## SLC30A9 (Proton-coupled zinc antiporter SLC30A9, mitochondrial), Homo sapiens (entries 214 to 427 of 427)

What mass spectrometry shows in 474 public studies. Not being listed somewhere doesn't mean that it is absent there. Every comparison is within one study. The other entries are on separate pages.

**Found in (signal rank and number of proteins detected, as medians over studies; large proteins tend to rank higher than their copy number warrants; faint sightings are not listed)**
* fibroblasts (Homo sapiens with Murine respirovirus): no. 3900 of 7300 (1 study)
* Huh7 cells: no. 4000 of 7600 (5 studies, 2800 to 4100)
* dermal fibroblasts: no. 3600 of 6200 (4 studies, 2200 to 4100)
* embryonic stem cells: no. 4100 of 8100 (4 studies, 3700 to 4800)
* MCF-7 cells: no. 4000 of 7600 (10 studies, middle half 3500 to 4500)
* LS1034 cells: no. 4100 of 7900 (1 study)
* A375 cells: no. 4100 of 8000 (5 studies, 2800 to 4700)
* Hep3B2.1-7 cells: no. 3800 of 6600 (1 study)
* vertebra: no. 3500 of 5700 (1 study)
* SK-MEL-28 cells: no. 4800 of 11000 (1 study)
* ES-2 cells: no. 3200 of 4800 (1 study)
* Caco-2 cells: no. 3600 of 6000 (2 studies, 3200 to 4100)
* MEG-01 cells: no. 4000 of 7300 (2 studies, 2900 to 5100)
* mobilized peripheral blood CD34+ cells: no. 4300 of 8300 (1 study)
* embryoid bodies: no. 4000 of 7200 (1 study)
* 293T cells (Homo sapiens with Severe acute respiratory syndrome coronavirus 2): no. 4100 of 7600 (1 study)
* 293T cells: no. 4100 of 7600 (1 study)
* H441 cells: no. 4100 of 7600 (3 studies, 1300 to 4300)
* lentoid bodies: no. 4400 of 8700 (1 study)
* MIA PaCa-2 cells: no. 4200 of 7800 (2 studies, 3500 to 4800)
* K562 cells: no. 4000 of 7200 (12 studies, middle half 3800 to 4300)
* H1299 cells: no. 4100 of 7500 (2 studies, 3200 to 5000)
* Huh7 cells (Homo sapiens with Severe acute respiratory syndrome coronavirus 2): no. 4100 of 7600 (1 study)
* LS174T cells: no. 3700 of 6000 (1 study)
* HFF-1 cells: no. 4000 of 7200 (2 studies, 3700 to 4300)
* esophagus: no. 3700 of 6000 (1 study)
* OVCAR-8 cells: no. 3900 of 6600 (1 study)
* Caco-2 cells (Homo sapiens with Severe acute respiratory syndrome coronavirus 2): no. 3400 of 5200 (1 study)
* HAP1 cells: no. 4000 of 7200 (6 studies, 3100 to 5400)
* glioma stem cells: no. 4400 of 8500 (2 studies, 3500 to 5300)
* MCF10A cells: no. 4100 of 7200 (3 studies, 4000 to 4500)
* HEK293 cells: no. 4000 of 7100 (20 studies, middle half 3400 to 4500)
* glioblastoma cells: no. 4100 of 7200 (3 studies, 3300 to 4400)
* induced pluripotent stem cells: no. 4200 of 7700 (10 studies, middle half 3500 to 4700)
* AML cells: no. 3700 of 6000 (1 study)
* MV4-11 cells: no. 4200 of 7400 (3 studies, 3700 to 4600)
* Huh7 cells (Homo sapiens with SARS coronavirus): no. 3900 of 6500 (1 study)
* skull: no. 3500 of 5100 (1 study)
* Jurkat cells: no. 4200 of 7500 (3 studies, 3900 to 5100)
* HMy2.C1R cells: no. 4300 of 7700 (1 study)
* ovarian tumor: no. 4200 of 7300 (3 studies, 3900 to 4400)
* iPSC-derived midbrain progenitor cells: no. 4000 of 6700 (1 study)
* renal proximal tubular epithelial cells: no. 4300 of 7500 (1 study)
* HCT116 cells: no. 4400 of 7900 (8 studies, middle half 4200 to 4700)
* HEK293T cells (Homo sapiens with Severe acute respiratory syndrome coronavirus 2): no. 3600 of 5200 (1 study)
* synovial membrane: no. 4200 of 7000 (1 study)
* SNU-C5 cells (Homo sapiens with Escherichia coli): no. 4800 of 9100 (1 study)
* WM239A cells: no. 4200 of 7200 (1 study)
* HepG2 cells: no. 4400 of 7500 (12 studies, middle half 4000 to 5000)
* SNU-C5 cells: no. 4500 of 8000 (1 study)
* TEX cells: no. 4200 of 6800 (1 study)
* A549 cells (Homo sapiens with Simian adenovirus Y25 with Severe acute respiratory syndrome coronavirus 2): no. 4100 of 6400 (1 study)
* leukemic stem/progenitor cells: no. 4500 of 7800 (1 study)
* liver sinusoidal endothelial cells: no. 4200 of 6800 (1 study)
* SK-N-BE(2) cells (Homo sapiens with Human alphaherpesvirus 3): no. 3800 of 5600 (1 study)
* endothelial colony forming cells: no. 4700 of 8300 (1 study)
* Merkel cell carcinoma xenograft tumor (Homo sapiens with Mus musculus): no. 5300 of 11000 (1 study)
* renal proximal tubular epithelial cells (Homo sapiens with BK polyomavirus): no. 4500 of 7500 (1 study)
* A549 cells: no. 4400 of 7200 (7 studies, 3000 to 5300)
* urothelial cells (Homo sapiens with BK polyomavirus): no. 4500 of 7500 (1 study)
* H460 cells: no. 4200 of 6500 (1 study)
* exocrine pancreas parenchyma: no. 4000 of 5900 (1 study)
* testis: no. 3900 of 5700 (1 study)
* HUVEC: no. 4800 of 8500 (3 studies, 3400 to 5400)
* LPS141 cells: no. 4200 of 6600 (1 study)
* LP-1 cells: no. 4700 of 8100 (1 study)
* BT-20 cells: no. 4800 of 8100 (1 study)
* EGI-1 cells: no. 4000 of 5800 (1 study)
* SNU-423 cells: no. 4300 of 6600 (1 study)
* pancreatic tumor: no. 4900 of 8200 (2 studies, 4100 to 5600)
* Ishikawa cells: no. 4400 of 6800 (1 study)
* jejunal mucosa: no. 4300 of 6400 (1 study)
* placenta barrier model: no. 4500 of 7000 (1 study)
* IMR-90 cells: no. 4600 of 7500 (1 study)
* urothelial cells: no. 4700 of 7500 (1 study)
* HT-29 cells: no. 5200 of 9400 (2 studies, 4900 to 5600)
* metastatic pancreatic ductal adenocarcinoma tumor: no. 4500 of 7000 (1 study)
* SK-MEL-2 cells: no. 4400 of 6600 (1 study)
* blood outgrowth endothelial cells: no. 5000 of 8300 (1 study)
* SU.86.86 cells: no. 4800 of 7900 (1 study)
* DLD-1 cells: no. 5300 of 9300 (2 studies, 4600 to 5900)
* fibroblasts (Homo sapiens with human cytomegalovirus): no. 4500 of 6600 (1 study)
* Ewing sarcoma cells: no. 4700 of 7300 (1 study)
* cultured cancer cells: no. 5100 of 8300 (1 study)
* hTERT RPE-1 cells: no. 4900 of 7800 (2 studies, 4200 to 5600)
* EBC-1 cells: no. 4700 of 7100 (1 study)
* jejunal enteroids: no. 4600 of 6700 (1 study)
* QBI-293 cells: no. 4700 of 7000 (1 study)
* liver endothelial cells: no. 5200 of 8400 (1 study)
* cardiac endothelial cells: no. 5200 of 8400 (1 study)
* Calu-3 cells (Homo sapiens with Severe acute respiratory syndrome coronavirus 2): no. 4900 of 7500 (2 studies, 4500 to 5300)
* foreskin fibroblasts: no. 4800 of 7200 (1 study)
* aortic endothelial cells: no. 5300 of 8600 (1 study)
* MD55A3 cells: no. 5000 of 7700 (1 study)
* THP-1 cells: no. 4800 of 7100 (1 study)
* 1321N1 cells: no. 5900 of 11000 (1 study)
* lung endothelial cells: no. 5300 of 8500 (1 study)
* head and neck squamous cell carcinoma tumor: no. 5500 of 9200 (1 study)
* CD34+ hematopoietic stem/progenitor cells: no. 4800 of 7000 (1 study)
* Calu-3 cells: no. 5000 of 7400 (1 study)
* kidney endothelial cells: no. 5400 of 8500 (1 study)
* D283 Med cells: no. 5700 of 9600 (1 study)
* brain endothelial cells: no. 5600 of 8500 (1 study)
* NCI-H929 cells: no. 5700 of 8500 (1 study)
* U2OS cells: no. 5800 of 8700 (3 studies, 2200 to 6200)
* lymphoma cell lines: no. 6300 of 9100 (1 study)
* MDA-MB-468 cells: no. 7100 of 11000 (1 study)

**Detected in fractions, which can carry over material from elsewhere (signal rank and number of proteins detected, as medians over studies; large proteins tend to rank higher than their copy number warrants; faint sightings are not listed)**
* HEK293T cells, mitochondria: no. 590 of 2700 (1 study)
* SH-SY5Y cells, mitochondria: no. 620 of 3000 (1 study)
* brain, sarkosyl-insoluble fraction: no. 700 of 2500 (1 study)
* K562 cells, mitochondria: no. 850 of 3100 (1 study)
* engineered vascular tissue, ECM-enriched extract (guanidine): no. 1400 of 7800 (1 study)
* MDA-MB-231 cells, membranes: no. 1200 of 4300 (1 study)
* engineered vascular tissue, soluble extract: no. 1700 of 8100 (1 study)
* neuroblastoma xenograft, plasma membrane: no. 1300 of 4500 (1 study)
* cerebral cortex, synaptoneurosomes: no. 1500 of 5400 (1 study)
* HEK293 cells, mitochondria: no. 1700 of 7000 (2 studies, 1400 to 2000)
* glioblastoma cells, mitochondria-associated membranes: no. 2100 of 7500 (1 study)

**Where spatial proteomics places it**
* mitochondrion: NCI-H1568 cells, NCI-H1975 cells, NCI-H2009 cells, NCI-H727 cells, Flp-In 293 cells, MRC-5 cells, fibroblasts, U2OS cells, HEK293 cells, SGBS adipocytes, THP-1 cells, iNeurons

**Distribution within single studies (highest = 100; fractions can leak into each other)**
* thyroid cancer cells 100, biliary tract cancer cell lines 91, prostate cancer cell lines 74, central nervous system cancer cell lines 74, down to haematopoietic and lymphoid cancer cell lines 42
* HCC1419 cells 100, T47D cells 71, MDA-MB-157 cells 63, CAL-51 cells 53, down to MCF7 cells 45
* SK-MEL-1 cells 100, A375 cells 65, RPMI-7951 cells 62, SK-MEL-3 cells 61, down to G-361 cells 26
* TT cells 100, SU.86.86 cells 31, KYSE-270 cells 18, COR-L24 cells 18
* NCI-H1975 cells 100, K562 cells 85, SK-MEL-2 cells 59, LPS141 cells 51, down to NCI-H2030 cells 7
* GIN31 cells 100, GIN28 cells 55, astrocytes 36, GIN8 cells 20
* fractions of MDA-MB-231 cells: motile vesicles 100, blebbisomes 70, large extracellular vesicles 52, small extracellular vesicles 2

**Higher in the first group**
* 6 Gy irradiation (48 h) vs untreated, in PBRM1 knockout cells [human 1BR3-hTERT immortalized fibroblasts]: 1.4-fold (n=2)
* 22Rv1 prostate cancer cells vs benign RWPE-1 cells, both in MEM [human 22Rv1 prostate cancer cells vs human RWPE-1 benign prostate epithelial cells]: 3.4-fold (n=3)
* cortical organoids (IDMA medium) vs undifferentiated iPSCs [10-week cortical organoids differentiated from human induced pluripotent stem cells vs human induced pluripotent stem cells (UCLiOO017-A-1 line)]: 5.1-fold (n=3)
* cortical organoids (BrainPhys medium) vs undifferentiated iPSCs [10-week cortical organoids differentiated from human induced pluripotent stem cells vs human induced pluripotent stem cells (UCLiOO017-A-1 line)]: 4.8-fold (n=3)
* conversion into adipocyte-like cells vs non-converted fibroblasts [normal human dermal fibroblasts cultured in vitro]: 3.9-fold (n=6)
* 30 days of differentiation vs undifferentiated stem cells [human neocortex-derived neuroepithelial stem cell cultures]: 2.7-fold (n=3)
* 60 days of differentiation vs undifferentiated stem cells [human neocortex-derived neuroepithelial stem cell cultures]: 4.6-fold (n=3)
* 90 days of differentiation vs undifferentiated stem cells [human neocortex-derived neuroepithelial stem cell cultures]: 5-fold (n=3)
* 120 days of differentiation vs undifferentiated stem cells [human neocortex-derived neuroepithelial stem cell cultures]: 3.9-fold (n=2)
* doxycycline-induced EWSR1-FLI1 knockdown vs untreated [human EW-7 Ewing sarcoma cells with doxycycline-inducible EWSR1-FLI1 shRNA]: 1.6-fold (n=3)
* 5 µM FRB44 vs untreated [patient-derived GNS166 glioma stem cells cultured as adherent neural stem cell cultures]: 1.5-fold (n=4)
* hypoxia (1% O2, 1 week) vs normoxia (21% O2) [human HEK293 wild-type cells]: 1.6-fold (n=3)
* sodium butyrate (0.5 mM, 5 days) vs undifferentiated [human HL-60 clone 15 cells]: 4.2-fold (n=4)
* Ngn2-induced neurons (18 days) vs hiPSCs [human hiPSC-derived Ngn2-induced neurons vs human hiPSCs]: 2.1-fold (n=2)
* day 4 vs day 0 of neuronal differentiation [H9 human embryonic stem cells differentiating into induced neurons by NGN2 induction]: 1.4-fold (n=2)
* day 6 vs day 0 of neuronal differentiation [H9 human embryonic stem cells differentiating into induced neurons by NGN2 induction]: 1.5-fold (n=2)
* day 8 vs day 0 of neuronal differentiation [H9 human embryonic stem cells differentiating into induced neurons by NGN2 induction]: 1.4-fold (n=2)
* day 10 vs day 0 of neuronal differentiation [H9 human embryonic stem cells differentiating into induced neurons by NGN2 induction]: 1.5-fold (n=2); this study has 2 more such comparisons
* day 7 of neuronal induction vs undifferentiated iPSCs [human iPSC-derived cells carrying doxycycline-inducible NGN2, cultured feeder-free]: 2.9-fold (n=3)
* day 14 of neuronal induction vs undifferentiated iPSCs [human iPSC-derived cells carrying doxycycline-inducible NGN2, cultured feeder-free]: 3.6-fold (n=3)
* day 3 of neuronal differentiation vs undifferentiated iPSCs [human KOLF2.1J iPSCs differentiated into neurons in culture]: 1.5-fold (n=5)
* day 7 of neuronal differentiation vs undifferentiated iPSCs [human KOLF2.1J iPSCs differentiated into neurons in culture]: 3.2-fold (n=5)
* day 10 of neuronal differentiation vs undifferentiated iPSCs [human KOLF2.1J iPSCs differentiated into neurons in culture]: 3.1-fold (n=5)
* day 14 of neuronal differentiation vs undifferentiated iPSCs [human KOLF2.1J iPSCs differentiated into neurons in culture]: 3.8-fold (n=5); this study has 2 more such comparisons
* day 5 vs day 3 of doxycycline-induced NGN3 differentiation [human NGN3-inducible iPSC-derived neurons (NGN3m line) differentiated in culture]: 1.9-fold (n=3)
* day 13 of differentiation vs day 0 iPSCs [human Ff-I01 iPSCs differentiated into hepatocyte-like cells in 2D culture]: 1.4-fold (n=3)
* day 17 of differentiation vs day 0 iPSCs [human Ff-I01 iPSCs differentiated into hepatocyte-like cells in 2D culture]: 1.8-fold (n=2)
* apical-out suspension culture vs Matrigel culture, both in differentiation medium for 6 days [human jejunal enteroids derived from adult stem cells]: 2.4-fold (n=4)
* imatinib-resistant ImR vs parental K562, both drug-free [human K562 chronic myeloid leukemia cells and their imatinib-resistant derivative ImR]: 1.5-fold (n=4)
* imatinib vs untreated in K562 [human K562 chronic myeloid leukemia cells and their imatinib-resistant derivative ImR]: 1.4-fold (n=4)
* differentiation day 2 (48 h) vs proliferating myoblasts (day -1) [immortalized human KM155C25 skeletal muscle satellite cells]: 1.4-fold (n=3)
* differentiation day 3 (72 h) vs proliferating myoblasts (day -1) [immortalized human KM155C25 skeletal muscle satellite cells]: 1.5-fold (n=3)
* differentiation day 4 (96 h) vs proliferating myoblasts (day -1) [immortalized human KM155C25 skeletal muscle satellite cells]: 1.5-fold (n=3)
* LNCaP prostate cancer cells vs benign RWPE-1 cells, both in MEM [human LNCaP prostate cancer cells vs human RWPE-1 benign prostate epithelial cells]: 2.9-fold (n=3)
* long-term estrogen-deprived (LTED) vs parental, both serum-starved and unstimulated [human MCF7 breast cancer cells]: 1.6-fold (n=3)
* long-term estrogen-deprived (LTED) cells in their own estrogen-free medium vs parental cells in normal medium [human MCF7 breast cancer cells]: 1.8-fold (n=3)
* long-term estrogen deprivation vs parental regular medium [human MCF7 breast cancer cells]: 1.9-fold (n=3)
* palbociclib (7 days) vs DMSO, in serum-containing medium [human MDA-MB-231 breast cancer cells]: 1.4-fold (n=2)
* palbociclib (7 days) vs DMSO, serum-free medium for the last 24 h [human MDA-MB-231 breast cancer cells]: 1.4-fold (n=3)
* ALKAL2 with lorlatinib vs ALKAL2 alone, 24 h [human NB1 neuroblastoma cells]: 1.3-fold (n=2)
* RMC-7977 (168 h) vs DMSO [human PANC-1 pancreatic cancer cells]: 1.8-fold (n=3)
* 5 uM brequinar (24 h) vs DMSO [human PaTu-8988T pancreatic cancer cells]: 1.3-fold (n=3)
* PC3 prostate cancer cells vs benign RWPE-1 cells, both in MEM [human PC3 prostate cancer cells vs human RWPE-1 benign prostate epithelial cells]: 1.8-fold (n=3)
* 10 µM TBBPA vs DMSO (8 days) [in vitro differentiated human SGBS adipocytes]: 1.7-fold (n=4)
* 10 µM TCBPA vs DMSO (8 days) [in vitro differentiated human SGBS adipocytes]: 1.6-fold (n=4)
* retinoic acid (7 days) vs vehicle [human SH-SY5Y neuroblastoma cells]: quantified only in RA 7 d (n=3)
* retinoic acid in 10% FBS for 6 days vs undifferentiated [human SH-SY5Y neuroblastoma cells]: 1.6-fold (n=3)
* differentiation for 10 days vs undifferentiated, wild type [human SH-SY5Y neuroblastoma cells]: 2.8-fold (n=3)
* long-term endurance training vs untrained, in men [vastus lateralis skeletal muscle of adult men]: 1.4-fold (n=9)
* SW620 vs SW480 cells [human SW620 colorectal adenocarcinoma cells vs human SW480 colorectal adenocarcinoma cells]: 1.4-fold (n=3)
* MVA infection (12 h) vs mock-infected (12 h) [PMA-differentiated human THP-1 macrophages]: 1.4-fold (n=2)
* MVA infection with cytosine arabinoside (12 h) vs mock-infected (12 h) [PMA-differentiated human THP-1 macrophages]: 1.3-fold (n=2)
* DON vs untreated [human U937 promonocytic cells]: 1.3-fold (n=3)
* 0.5 mM glyoxal (48 h) vs untreated [primary human umbilical vein endothelial cells (HUVEC)]: 2.2-fold (n=4)
* 1 mM glyoxal (48 h) vs untreated [primary human umbilical vein endothelial cells (HUVEC)]: 2.1-fold (n=4)

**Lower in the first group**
* PeS-9 (4 µM, 48 h) vs DMSO vehicle [human 22Rv1 prostate cancer cells]: 1.7-fold (n=3)
* EBV infection (2 days) vs uninfected [primary B cells isolated from human peripheral blood and cultured]: 1.5-fold (n=3)
* EBV infection (4 days) vs uninfected [primary B cells isolated from human peripheral blood and cultured]: 1.5-fold (n=3)
* BRG1 knockout after 8 months vs early time point [human HCT116 colorectal cancer cells]: 1.4-fold (n=2)
* ATP5F1B knockout vs wild type [human HEK293 cells]: 1.5-fold (n=3)
* iPSC 201B7 vs parental dermal fibroblasts [human induced pluripotent stem cells 201B7 vs human dermal fibroblasts HDF1388 in culture]: 1.8-fold (n=3)
* day 3 vs day 0 of doxycycline-induced NGN3 differentiation [human NGN3-inducible iPSC-derived neurons (NGN3m line) differentiated in culture]: 1.8-fold (n=3)
* CL1-5 cell line vs CL1-0 cell line [membrane proteins from human lung adenocarcinoma cell lines]: quantified only in CL1-0 (n=3)
* IGF1 supplementation vs none, day 5 of differentiation [primary human myotubes differentiated in culture from skeletal muscle myoblasts in serum-free medium]: 1.7-fold (n=4)
* 48 h after enzymatic dissociation vs undissociated monolayer [human induced pluripotent stem cell-derived retinal pigment epithelium monolayers]: 1.4-fold (n=3)
* palbociclib alone (enlarged) vs palbociclib plus Torin1 for 6 days [human RPE1 cells arrested in G1 with palbociclib]: 1.4-fold (n=3)
* VZV infection (48 h) vs uninfected [human SK-N-BE2 neuroblastoma cells]: 1.5-fold (n=12)

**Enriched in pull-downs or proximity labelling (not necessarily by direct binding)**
* COX4-Flag pull-down vs COA7 knockout control [anti-FLAG pull-downs from human cultured cells]: 15-fold (n=3)
* wild-type iRhom2-3xHA pull-down vs GFP control [anti-HA immunoprecipitates from human HEK293 cells stably expressing GFP or HA-tagged mouse iRhom2]: quantified only in wild-type iRhom2 (n=3)
* EYA4-APEX vs cytosolic APEX [APEX proximity-labelling streptavidin pull-downs from human HEK293 cells expressing mu-opioid receptor]: 5.6-fold (n=3)
* COX4-FLAG pull-down vs untagged control [anti-FLAG pull-downs from human HEK293 cells]: 4.9-fold (n=3)
* GTPBP8-BirA* vs mitochondrial targeting sequence-BirA* control [streptavidin pull-downs of biotinylated proteins from mitochondria of human HEK293 Flp-In T-REx cells expressing BirA* fusions]: 4.6-fold (n=3)
* GTPBP8 S124A-BirA* vs mitochondrial targeting sequence-BirA* control [streptavidin pull-downs of biotinylated proteins from mitochondria of human HEK293 Flp-In T-REx cells expressing BirA* fusions]: 3.5-fold (n=3)
* MTS-APEX2 labelling pull-down vs negative control [streptavidin pull-downs of biotin-labelled proteins from human HEK293 cells expressing mitochondrial matrix-targeted APEX2]: quantified only in MTS-APEX2 (n=3)
* TRMT112-BirA* pull-down vs BirA* alone [BioID streptavidin pull-downs from human HEK293T cells]: quantified only in TRMT112 WT (n=5)
* TRMT112-BirA* pull-down vs eGFP-BirA* [BioID streptavidin pull-downs from human HEK293T cells]: quantified only in TRMT112 WT (n=5)
* TOMM22-FLAG pull-down vs empty vector pull-down, both after tBu-PhoX crosslinking [anti-FLAG pull-downs from mitochondria of human HEK293T cells]: 4.6-fold (n=5)
* TurboID-TMEM120A vs TurboID-NES [streptavidin pull-downs from ER membrane fractions of human HEK293T cells treated with oleic acid]: 9.1-fold (n=3)
* AFG3L2-His pull-down vs cells without His-tagged bait [anti-His pull-downs from human HEK293T Flp-In T-REx cells after DSP cross-linking and digitonin lysis]: 7-fold (n=4)
* AFG3L2 E408Q-His pull-down vs cells without His-tagged bait [anti-His pull-downs from human HEK293T Flp-In T-REx cells after DSP cross-linking and digitonin lysis]: 6.8-fold (n=4)
* GFP-PRICKLE1 pull-down vs GFP alone [anti-GFP pull-downs from human MDA-MB-231 breast cancer cells stably expressing GFP or GFP-PRICKLE1]: quantified only in GFP-PRICKLE1 (n=2)
* 673A-Ald probe pull-down vs DMSO no-probe control [streptavidin pull-downs from human cells with doxycycline-induced NRAS Q61R expression after 14 days of senescence induction]: quantified only in 673A-Ald probe (n=4)

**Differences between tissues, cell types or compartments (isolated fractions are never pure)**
* density fraction 7 (mitochondria-enriched EVs) vs fraction 4 (endo-lysosomal-enriched EVs) [extracellular vesicles isolated by density gradient from postmortem brain tissue of individuals with Alzheimer's disease]: 3.4-fold higher (n=8)
* membrane/organelle fraction vs cytosol, resting cells [Homo sapiens CD4+ T cells]: 4.5-fold higher (n=3)
* cultured fibroblasts vs cultured keratinocytes [Homo sapiens]: 2.8-fold lower (n=5)
* MoVes vs small EVs [extracellular vesicles from human MDA-MB-231 breast cancer cells]: 60-fold higher (n=3)
* nucleus vs whole cell input [human neural stem cells]: 1.5-fold lower (n=4)
* islets vs exocrine tissue, non-pregnant [Homo sapiens]: 1.8-fold higher (n=6)